**Arabidopsis thaliana ENGASE2 – Cytosolic endo-beta-N-acetylglucosaminidase 2**

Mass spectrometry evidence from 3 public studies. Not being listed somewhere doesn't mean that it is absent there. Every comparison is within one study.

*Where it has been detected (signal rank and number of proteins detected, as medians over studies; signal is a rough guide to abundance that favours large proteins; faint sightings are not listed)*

* root | no. 2700 of 5500 (2 studies, 940 to 4500)

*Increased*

* Arabidopsis thaliana Col-0 plants; nitrogen starvation vs control with nitrogen: 3x (n=4)
* Arabidopsis thaliana plants; nitrogen starvation vs control with nitrogen, in atg5 knockout: 1.7x (n=4)
* Arabidopsis thaliana plants; nitrogen starvation vs control with nitrogen, in atg7 knockout: 2.2x (n=4)